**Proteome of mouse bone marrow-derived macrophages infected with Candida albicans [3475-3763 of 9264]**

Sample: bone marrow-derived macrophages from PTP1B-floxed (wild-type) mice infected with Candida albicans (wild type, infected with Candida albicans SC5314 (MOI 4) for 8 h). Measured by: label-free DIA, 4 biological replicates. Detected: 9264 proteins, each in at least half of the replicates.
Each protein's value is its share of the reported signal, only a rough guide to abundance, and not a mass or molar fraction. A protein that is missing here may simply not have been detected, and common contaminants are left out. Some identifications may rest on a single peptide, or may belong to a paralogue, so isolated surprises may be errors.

- Aarsd1 Alanyl-tRNA editing protein Aarsd1 from Mus musculus [20 ppm]
- Dock4 Dedicator of cytokinesis protein 4 from Mus musculus [20 ppm]
- Fgd2 FYVE, RhoGEF and PH domain-containing protein 2 from Mus musculus [20 ppm]
- Chm Rab proteins geranylgeranyltransferase component A 1 from Mus musculus [20 ppm]
- ERB1 Ribosome biogenesis protein ERB1 from Candida albicans [20 ppm]
- PRO3 Pyrroline-5-carboxylate reductase from Candida albicans [20 ppm]
- orf19.7244 Fumarylacetoacetase-like C-terminal domain-containing protein from Candida albicans [20 ppm]
- GDB1 Glycogen debranching enzyme from Candida albicans [20 ppm]
- Suds3 Sin3 histone deacetylase corepressor complex component SDS3 from Mus musculus [20 ppm]
- Ubtf Nucleolar transcription factor 1 from Mus musculus [20 ppm]
- CAF20 Cap-associated protein CAF20 from Candida albicans [20 ppm]
- Cux1 Homeobox protein cut-like 1 from Mus musculus [20 ppm]
- Pigk GPI-anchor transamidase from Mus musculus [20 ppm]
- orf19.11501 Mitochondrial 37S ribosomal protein RSM7 from Candida albicans [20 ppm]
- Cdk11b Cyclin-dependent kinase 11B from Mus musculus [20 ppm]
- Slc27a4 Long-chain fatty acid transport protein 4 from Mus musculus [20 ppm]
- Ikbkg NF-kappa-B essential modulator from Mus musculus [20 ppm]
- Ppp2r5a Serine/threonine-protein phosphatase 2A 56 kDa regulatory subunit alpha isoform from Mus musculus [20 ppm]
- RPL29 Large ribosomal subunit protein eL29 from Candida albicans [20 ppm]
- Glyr1 Cytokine-like nuclear factor N-PAC from Mus musculus [20 ppm]
- Slc15a3 Solute carrier family 15 member 3 from Mus musculus [20 ppm]
- Dnajc2 DnaJ homolog subfamily C member 2 from Mus musculus [20 ppm]
- orf19.13912 Transcription factor TFIIIC subunit from Candida albicans [20 ppm]
- Cdk4 Cyclin-dependent kinase 4 from Mus musculus [20 ppm]
- Actr1b Beta-centractin from Mus musculus [20 ppm]
- Itgb6 Integrin beta-6 from Mus musculus [20 ppm]
- Zpr1 Zinc finger protein ZPR1 from Mus musculus [20 ppm]
- Eif2b5 Translation initiation factor eIF2B subunit epsilon from Mus musculus [20 ppm]
- RPP1B Ribosomal protein P1B from Candida albicans [20 ppm]
- Tspo Translocator protein from Mus musculus [20 ppm]
- PRE1 Proteasome subunit beta from Candida albicans [20 ppm]
- Casp3 Caspase-3 from Mus musculus [20 ppm]
- Mpdu1 Mannose-P-dolichol utilization defect 1 protein from Mus musculus [20 ppm]
- Clpx ATP-dependent clpX-like chaperone, mitochondrial from Mus musculus [20 ppm]
- MET13 Methylenetetrahydrofolate reductase (NAD(P)H) from Candida albicans [20 ppm]
- SEY1 Protein SEY1 from Candida albicans [20 ppm]
- GEA2 Arf family guanine nucleotide exchange factor from Candida albicans [20 ppm]
- Ndufa5 NADH dehydrogenase [ubiquinone] 1 alpha subcomplex subunit 5 from Mus musculus [20 ppm]
- Hdhd2 Haloacid dehalogenase-like hydrolase domain-containing protein 2 from Mus musculus [20 ppm]
- Slc66a3 Solute carrier family 66 member 3 from Mus musculus [20 ppm]
- Wdr41 WD repeat-containing protein 41 from Mus musculus [20 ppm]
- Txnrd2 Thioredoxin reductase 2, mitochondrial from Mus musculus [20 ppm]
- Ftsj3 pre-rRNA 2'-O-ribose RNA methyltransferase FTSJ3 from Mus musculus [20 ppm]
- Ankhd1 E9Ankyrin repeat and KH domain containing 1 from Mus musculus [20 ppm]
- Fam177a1 Protein FAM177A1 from Mus musculus [20 ppm]
- Csnk1a1 Casein kinase I isoform alpha from Mus musculus [20 ppm]
- Vamp7 Vesicle-associated membrane protein 7 from Mus musculus [20 ppm]
- Ppp1r2 Protein phosphatase inhibitor 2 from Mus musculus [20 ppm]
- Fcgr3 Low affinity immunoglobulin gamma Fc region receptor III from Mus musculus [20 ppm]
- BIO2 biotin synthase from Candida albicans [20 ppm]
- Itga4 Integrin alpha-4 from Mus musculus [20 ppm]
- RPC40 DNA-directed RNA polymerases I and III subunit RPAC1 from Candida albicans [20 ppm]
- Slc12a9 Solute carrier family 12 member 9 from Mus musculus [20 ppm]
- Cpne2 Copine-2 from Mus musculus [20 ppm]
- Sra1 Steroid receptor RNA activator 1 from Mus musculus [20 ppm]
- Psme4 Proteasome activator complex subunit 4 from Mus musculus [20 ppm]
- Gtf2f1 General transcription factor IIF subunit 1 from Mus musculus [20 ppm]
- Exoc6b Exocyst complex component 6B from Mus musculus [20 ppm]
- Pip5k1c Phosphatidylinositol 4-phosphate 5-kinase type-1 gamma from Mus musculus [20 ppm]
- orf19.11042 GOLD domain-containing protein from Candida albicans [20 ppm]
- Aspscr1 Tether containing UBX domain for GLUT4 from Mus musculus [20 ppm]
- Bag3 BAG family molecular chaperone regulator 3 from Mus musculus [19 ppm]
- Tubg1 Tubulin gamma-1 chain from Mus musculus [19 ppm]
- Kiaa2013 Uncharacterized protein KIAA2013 from Mus musculus [19 ppm]
- orf19.9137 Endoplasmic reticulum transmembrane protein from Candida albicans [19 ppm]
- Znf462 Zinc finger protein 462 from Mus musculus [19 ppm, detected in 2 of 4]
- Kif3b Kinesin-like protein KIF3B from Mus musculus [19 ppm]
- Rnf114 E3 ubiquitin-protein ligase RNF114 from Mus musculus [19 ppm]
- orf19.14101 Putative phosphomutase from Candida albicans [19 ppm]
- orf19.11680 Mitochondrial 37S ribosomal protein PET123 from Candida albicans [19 ppm]
- CDG1 Cysteine dioxygenase CDG1 from Candida albicans [19 ppm]
- Trio Triple functional domain protein from Mus musculus [19 ppm]
- orf19.9553 Nuclear pore protein from Candida albicans [19 ppm]
- Uqcr10 Cytochrome b-c1 complex subunit 9 from Mus musculus [19 ppm]
- Mlkl Mixed lineage kinase domain-like protein from Mus musculus [19 ppm]
- MKC1 Mitogen-activated protein kinase MKC1 from Candida albicans [19 ppm]
- CRP1 Crp1p from Candida albicans [19 ppm]
- Pals2 Protein PALS2 from Mus musculus [19 ppm]
- Fndc3a Fibronectin type-III domain-containing protein 3A from Mus musculus [19 ppm]
- SEC72 Sec63 complex subunit from Candida albicans [19 ppm]
- orf19.7368 RRM domain-containing protein from Candida albicans [19 ppm]
- Htra1 Serine protease HTRA1 from Mus musculus [19 ppm]
- Ndufa6 NADH dehydrogenase [ubiquinone] 1 alpha subcomplex subunit 6 from Mus musculus [19 ppm]
- Zbed5 B2Coiled-coil-helix-coiled-coil-helix domain containing 2-like from Mus musculus [19 ppm]
- Cstf2 Cleavage stimulation factor subunit 2 from Mus musculus [19 ppm]
- Slfn2 Schlafen family member 2 from Mus musculus [19 ppm]
- Osgep tRNA N6-adenosine threonylcarbamoyltransferase from Mus musculus [19 ppm]
- PHO85 Cyclin-dependent serine/threonine-protein kinase from Candida albicans [19 ppm]
- RAD23 UV excision repair protein RAD23 from Candida albicans [19 ppm]
- MRP20 Mitochondrial 54S ribosomal protein YmL41 from Candida albicans [19 ppm]
- Chmp3 Charged multivesicular body protein 3 from Mus musculus [19 ppm]
- Emc4 ER membrane protein complex subunit 4 from Mus musculus [19 ppm]
- Trim21 E3 ubiquitin-protein ligase TRIM21 from Mus musculus [19 ppm]
- Mink1 Misshapen-like kinase 1 from Mus musculus [19 ppm]
- orf19.1738.1 Tubulin-specific chaperone A from Candida albicans [19 ppm]
- Nras GTPase NRas from Mus musculus [19 ppm]
- Adcy7 Adenylate cyclase type 7 from Mus musculus [19 ppm]
- Gbe1 1,4-alpha-glucan-branching enzyme from Mus musculus [19 ppm]
- orf19.10963 Serine/threonine/tyrosine protein kinase from Candida albicans [19 ppm]
- Rbx1 E3 ubiquitin-protein ligase RBX1 from Mus musculus [19 ppm]
- CTN3 Carnitine O-acetyltransferase from Candida albicans [19 ppm]
- orf19.8918 Maintenance of telomere capping protein 1 from Candida albicans [19 ppm]
- Ppp2ca Serine/threonine-protein phosphatase 2A catalytic subunit alpha isoform from Mus musculus [19 ppm]
- Ctnna1 Catenin alpha-1 from Mus musculus [19 ppm]
- OFR1 Ofr1p from Candida albicans [19 ppm]
- GCN20 Putative AAA family ATPase from Candida albicans [19 ppm]
- RIM11 Serine/threonine protein kinase from Candida albicans [19 ppm]
- orf19.13486 Alpha/beta hydrolase from Candida albicans [19 ppm]
- MCM6 DNA replication licensing factor MCM6 from Candida albicans [19 ppm]
- ARC15 Actin-related protein 2/3 complex subunit 5 from Candida albicans [19 ppm]
- HEM2 Delta-aminolevulinic acid dehydratase from Candida albicans [19 ppm]
- MDJ1 DnaJ homolog 1, mitochondrial from Candida albicans [19 ppm]
- GTT11 glutathione transferase from Candida albicans [19 ppm]
- orf19.13487 Aldehyde dehydrogenase from Candida albicans [19 ppm]
- Odr4 Protein odr-4 homolog from Mus musculus [19 ppm]
- Plekhf2 Pleckstrin homology domain-containing family F member 2 from Mus musculus [19 ppm]
- orf19.8853 J domain-containing protein from Candida albicans [19 ppm]
- Ifi35 Interferon-induced 35 kDa protein homolog from Mus musculus [19 ppm]
- Pip4k2c Phosphatidylinositol 5-phosphate 4-kinase type-2 gamma from Mus musculus [19 ppm]
- orf19.7816 Mitochondrial 37S ribosomal protein MRP51 from Candida albicans [19 ppm]
- APL2 AP complex subunit beta from Candida albicans [19 ppm]
- Eif2b3 B1Eukaryotic translation initiation factor 2B, subunit 3 from Mus musculus [19 ppm]
- Mboat7 Membrane-bound acylglycerophosphatidylinositol O-acyltransferase MBOAT7 from Mus musculus [19 ppm]
- CDC46 DNA replication licensing factor MCM5 from Candida albicans [19 ppm]
- orf19.5194.1 Sepiapterin reductase family protein from Candida albicans [19 ppm]
- orf19.7288 Acyl-CoA dehydrogenase from Candida albicans [19 ppm]
- Plekha2 Pleckstrin homology domain-containing family A member 2 from Mus musculus [19 ppm]
- SRP54 Signal recognition particle 54 kDa protein from Candida albicans [19 ppm]
- VMA8 V-type proton ATPase subunit D from Candida albicans [19 ppm]
- Alad Delta-aminolevulinic acid dehydratase from Mus musculus [19 ppm]
- Dnajc10 DnaJ homolog subfamily C member 10 from Mus musculus [19 ppm]
- orf19.13221 PH domain-containing protein from Candida albicans [19 ppm]
- Ndufb11 NADH dehydrogenase [ubiquinone] 1 beta subcomplex subunit 11, mitochondrial from Mus musculus [19 ppm]
- Fxr2 RNA-binding protein FXR2 from Mus musculus [19 ppm]
- Gphn Gephyrin from Mus musculus [19 ppm]
- NOC2 mRNA-binding ribosome synthesis protein from Candida albicans [19 ppm]
- Cdt1 DNA replication factor Cdt1 from Mus musculus [19 ppm]
- Card9 Caspase recruitment domain-containing protein 9 from Mus musculus [19 ppm]
- Tgfbi Transforming growth factor-beta-induced protein ig-h3 from Mus musculus [19 ppm]
- Ranbp9 Ran-binding protein 9 from Mus musculus [19 ppm]
- Rap2c Ras-related protein Rap-2c from Mus musculus [19 ppm]
- Git1 ARF GTPase-activating protein GIT1 from Mus musculus [19 ppm]
- Nhlrc2 NHL repeat-containing protein 2 from Mus musculus [19 ppm]
- Ermp1 Endoplasmic reticulum metallopeptidase 1 from Mus musculus [19 ppm]
- Fstl4 Follistatin-related protein 4 from Mus musculus [19 ppm]
- Cpeb4 Cytoplasmic polyadenylation element-binding protein 4 from Mus musculus [19 ppm]
- Nufip2 FMR1-interacting protein NUFIP2 from Mus musculus [19 ppm]
- Ensa Alpha-endosulfine from Mus musculus [19 ppm]
- orf19.9264 C3H1-type domain-containing protein from Candida albicans [19 ppm]
- Cdk5rap3 CDK5 regulatory subunit-associated protein 3 from Mus musculus [19 ppm]
- ERV29 Erv29p from Candida albicans [19 ppm]
- Arhgap10 Rho GTPase-activating protein 10 from Mus musculus [19 ppm]
- orf19.8131 rRNA (Cytosine-C5-)-methyltransferase from Candida albicans [19 ppm]
- orf19.7202 Protein RER1 from Candida albicans [19 ppm]
- MRPL40 Mitochondrial 54S ribosomal protein YmL40 from Candida albicans [19 ppm]
- orf19.10695 Peptide alpha-N-acetyltransferase complex A subunit from Candida albicans [19 ppm]
- orf19.7052 phosphoinositide 5-phosphatase from Candida albicans [19 ppm]
- Atxn3 Ataxin-3 from Mus musculus [19 ppm]
- Nudcd2 NudC domain-containing protein 2 from Mus musculus [19 ppm]
- Gcat 2-amino-3-ketobutyrate coenzyme A ligase, mitochondrial from Mus musculus [19 ppm]
- Cln5 Bis(monoacylglycero)phosphate synthase CLN5 from Mus musculus [19 ppm]
- orf19.14075 Rab proteins geranylgeranyltransferase component A from Candida albicans [19 ppm]
- Trappc1 Trafficking protein particle complex subunit 1 from Mus musculus [19 ppm]
- Irak4 Interleukin-1 receptor-associated kinase 4 from Mus musculus [19 ppm]
- Mcmbp Mini-chromosome maintenance complex-binding protein from Mus musculus [19 ppm]
- MNN24 Alpha-1,2-mannosyltransferase MNN24 from Candida albicans [19 ppm]
- Dnajc11 DnaJ homolog subfamily C member 11 from Mus musculus [19 ppm]
- Piezo1 Piezo-type mechanosensitive ion channel component 1 from Mus musculus [19 ppm]
- Cpsf3 Cleavage and polyadenylation specificity factor subunit 3 from Mus musculus [18 ppm]
- orf19.10285 Inhibitor I9 domain-containing protein from Candida albicans [18 ppm]
- Ccs Copper chaperone for superoxide dismutase from Mus musculus [18 ppm]
- Gipc1 PDZ domain-containing protein GIPC1 from Mus musculus [18 ppm]
- Lsm4 U6 snRNA-associated Sm-like protein LSm4 from Mus musculus [18 ppm]
- PEX11 Pex11p from Candida albicans [18 ppm]
- GLE2 RNA export factor from Candida albicans [18 ppm]
- Rab13 Ras-related protein Rab-13 from Mus musculus [18 ppm]
- FET31 Fet31p from Candida albicans [18 ppm]
- Pttg1ip Pituitary tumor-transforming gene 1 protein-interacting protein from Mus musculus [18 ppm]
- ENT3 Ent3p from Candida albicans [18 ppm]
- Alg2 Alpha-1,3/1,6-mannosyltransferase ALG2 from Mus musculus [18 ppm]
- Vipas39 Spermatogenesis-defective protein 39 homolog from Mus musculus [18 ppm]
- LTP1 acid phosphatase from Candida albicans [18 ppm]
- orf19.10683 EF-hand domain-containing protein from Candida albicans [18 ppm]
- Urod Uroporphyrinogen decarboxylase from Mus musculus [18 ppm]
- Cog2 Conserved oligomeric Golgi complex subunit 2 from Mus musculus [18 ppm]
- Rbm17 Splicing factor 45 from Mus musculus [18 ppm]
- orf19.7502 Uncharacterized protein from Candida albicans [18 ppm]
- Txlna Alpha-taxilin from Mus musculus [18 ppm]
- Smcr8 Guanine nucleotide exchange protein SMCR8 from Mus musculus [18 ppm]
- Tmem104 Transmembrane protein 104 from Mus musculus [18 ppm]
- Pde12 2',5'-phosphodiesterase 12 from Mus musculus [18 ppm]
- SEC62 Translocation protein SEC62 from Candida albicans [18 ppm]
- RPN10 Proteasome regulatory particle base subunit from Candida albicans [18 ppm]
- Sec24a Protein transport protein Sec24A from Mus musculus [18 ppm]
- PIM1 Lon protease homolog, mitochondrial from Candida albicans [18 ppm]
- Itgax Integrin alpha-X from Mus musculus [18 ppm]
- Cpox Oxygen-dependent coproporphyrinogen-III oxidase, mitochondrial from Mus musculus [18 ppm]
- Fabp3 Fatty acid-binding protein, heart from Mus musculus [18 ppm]
- Stag2 Cohesin subunit SA-2 from Mus musculus [18 ppm]
- NPC2 Phosphatidylglycerol/phosphatidylinositol transfer protein from Candida albicans [18 ppm]
- Derl1 Derlin-1 from Mus musculus [18 ppm]
- CIC1 Cic1p from Candida albicans [18 ppm]
- Ndufb5 NADH dehydrogenase [ubiquinone] 1 beta subcomplex subunit 5, mitochondrial from Mus musculus [18 ppm]
- Fnbp1l Formin-binding protein 1-like from Mus musculus [18 ppm]
- PUF3 mRNA-binding protein from Candida albicans [18 ppm]
- Znf207 BUB3-interacting and GLEBS motif-containing protein ZNF207 from Mus musculus [18 ppm]
- Mccc1 Methylcrotonoyl-CoA carboxylase subunit alpha, mitochondrial from Mus musculus [18 ppm]
- Wdr5 WD repeat-containing protein 5 from Mus musculus [18 ppm]
- orf19.14096 Signal recognition particle subunit SRP68 from Candida albicans [18 ppm]
- YML6 Mitochondrial 54S ribosomal protein YmL6 from Candida albicans [18 ppm]
- LOS1 Exportin-T from Candida albicans [18 ppm]
- QCR6 Cytochrome b-c1 complex subunit 6, mitochondrial from Candida albicans [18 ppm]
- Smarce1 SWI/SNF-related matrix-associated actin-dependent regulator of chromatin subfamily E member 1 from Mus musculus [18 ppm]
- Npm3 Nucleoplasmin-3 from Mus musculus [18 ppm]
- SCO1 Cu-binding protein from Candida albicans [18 ppm]
- Commd8 COMM domain-containing protein 8 from Mus musculus [18 ppm]
- Polr2c DNA-directed RNA polymerase II subunit RPB3 from Mus musculus [18 ppm]
- Mtmr9 Myotubularin-related protein 9 from Mus musculus [18 ppm]
- MHR1 Large ribosomal subunit protein mL67 from Candida albicans [18 ppm]
- Sp110 Sp110 nuclear body protein from Mus musculus [18 ppm]
- Itpr3 Inositol 1,4,5-trisphosphate-gated calcium channel ITPR3 from Mus musculus [18 ppm]
- Ndufa2 NADH dehydrogenase [ubiquinone] 1 alpha subcomplex subunit 2 from Mus musculus [18 ppm]
- Luc7l3 Luc7-like protein 3 from Mus musculus [18 ppm]
- Eif2b4 Translation initiation factor eIF2B subunit delta from Mus musculus [18 ppm]
- orf19.8448 Mitochondrial 54S ribosomal protein YmL24/YmL14 from Candida albicans [18 ppm]
- Ppme1 Protein phosphatase methylesterase 1 from Mus musculus [18 ppm]
- Pgm2l1 Glucose 1,6-bisphosphate synthase from Mus musculus [18 ppm]
- CYR1 Adenylate cyclase from Candida albicans [18 ppm]
- Rab12 Ras-related protein Rab-12 from Mus musculus [18 ppm]
- orf19.9759 Mitochondrial 54S ribosomal protein YmL7/YmL5 from Candida albicans [18 ppm]
- Ggh Gamma-glutamyl hydrolase from Mus musculus [18 ppm]
- orf19.5689 Coatomer subunit epsilon from Candida albicans [18 ppm]
- ARA1 D-arabinose 1-dehydrogenase (NAD(P)(+)) from Candida albicans [18 ppm]
- SLP3 Band 7 domain-containing protein from Candida albicans [18 ppm]
- Wdr44 WD repeat-containing protein 44 from Mus musculus [18 ppm]
- ERG4 Delta(24(24(1)))-sterol reductase from Candida albicans [18 ppm]
- orf19.14143 Uncharacterized protein from Candida albicans [18 ppm]
- Bzw2 eIF5-mimic protein 1 from Mus musculus [18 ppm]
- GUT1 glycerol kinase from Candida albicans [18 ppm]
- Tbck TBC domain-containing protein kinase-like protein from Mus musculus [18 ppm]
- RtcA RNA 3'-terminal phosphate cyclase from Mus musculus [18 ppm]
- CAALFM_C103600WA Dolichyl-diphosphooligosaccharide--protein glycosyltransferase subunit delta from Candida albicans [18 ppm]
- Pigt GPI-anchor transamidase component PIGT from Mus musculus [18 ppm]
- MTR10 Mtr10p from Candida albicans [18 ppm]
- Thumpd3 tRNA (guanine(6)-N(2))-methyltransferase THUMP3 from Mus musculus [18 ppm]
- Cd93 Complement component C1q receptor from Mus musculus [18 ppm]
- Nubp2 Cytosolic Fe-S cluster assembly factor NUBP2 from Mus musculus [18 ppm]
- YME1 I-AAA protease from Candida albicans [18 ppm]
- Smg1 Serine/threonine-protein kinase SMG1 from Mus musculus [18 ppm]
- LYS4 Homoaconitase, mitochondrial from Candida albicans [18 ppm]
- orf19.7012 Mitochondrial 37S ribosomal protein MRPS16 from Candida albicans [18 ppm]
- CKA2 Casein kinase 2 catalytic subunit from Candida albicans [18 ppm]
- orf19.7196 Proteinase B from Candida albicans [18 ppm]
- orf19.11040 Importin N-terminal domain-containing protein from Candida albicans [17 ppm]
- Fhip2a FHF complex subunit HOOK interacting protein 2A from Mus musculus [17 ppm]
- Trip4 Activating signal cointegrator 1 from Mus musculus [17 ppm]
- PMT4 Dolichyl-phosphate-mannose--protein mannosyltransferase 4 from Candida albicans [17 ppm]
- Frmd8 FERM domain-containing protein 8 from Mus musculus [17 ppm]
- Nelfb Negative elongation factor B from Mus musculus [17 ppm]
- Pdk1 [Pyruvate dehydrogenase (acetyl-transferring)] kinase isozyme 1, mitochondrial from Mus musculus [17 ppm]
- Ik Protein Red from Mus musculus [17 ppm]
- Otulinl Inactive ubiquitin thioesterase OTULINL from Mus musculus [17 ppm]
- Zc3h15 Zinc finger CCCH domain-containing protein 15 from Mus musculus [17 ppm]
- Naa10 N-alpha-acetyltransferase 10 from Mus musculus [17 ppm]
- OBPA Oxysterol-binding protein-like protein OBPa from Candida albicans [17 ppm]
- Mgst1 Microsomal glutathione S-transferase 1 from Mus musculus [17 ppm]
- orf19.1082.1 Cytochrome c oxidase subunit from Candida albicans [17 ppm]
- orf19.8039 HIG1 domain-containing protein from Candida albicans [17 ppm]
- Atg5 Autophagy protein 5 from Mus musculus [17 ppm]
- Pacs1 Phosphofurin acidic cluster sorting protein 1 from Mus musculus [17 ppm]
- Ppp1r10 Serine/threonine-protein phosphatase 1 regulatory subunit 10 from Mus musculus [17 ppm]
- Bcap29 B-cell receptor-associated protein 29 from Mus musculus [17 ppm]
- Aamp J3Angio-associated migratory protein from Mus musculus [17 ppm]
- Gramd1b Protein Aster-B from Mus musculus [17 ppm]
- orf19.12699 Mitochondrial 54S ribosomal protein YmL13 from Candida albicans [17 ppm]
- Scamp1 Secretory carrier-associated membrane protein 1 from Mus musculus [17 ppm]
- Nubp1 Cytosolic Fe-S cluster assembly factor NUBP1 from Mus musculus [17 ppm]
- Creld2 Protein disulfide isomerase Creld2 from Mus musculus [17 ppm]
- Fam114a2 Protein FAM114A2 from Mus musculus [17 ppm]
- Ndufb4 NADH dehydrogenase [ubiquinone] 1 beta subcomplex subunit 4 from Mus musculus [17 ppm]
- orf19.1618.1 DUF1748-domain-containing protein from Candida albicans [17 ppm]
- orf19.10505 Aminotransferase class V domain-containing protein from Candida albicans [17 ppm]
- Itgal Integrin alpha-L from Mus musculus [17 ppm]
- GNP1 Amino acid transporter from Candida albicans [17 ppm]
- SER2 phosphoserine phosphatase from Candida albicans [17 ppm]
- orf19.12914 LsmAD domain-containing protein from Candida albicans [17 ppm]
- Tfip11 Tuftelin-interacting protein 11 from Mus musculus [17 ppm]
- SAM4 S-adenosylmethionine-homocysteine S-methyltransferase from Candida albicans [17 ppm]
- Pgm3 Phosphoacetylglucosamine mutase from Mus musculus [17 ppm]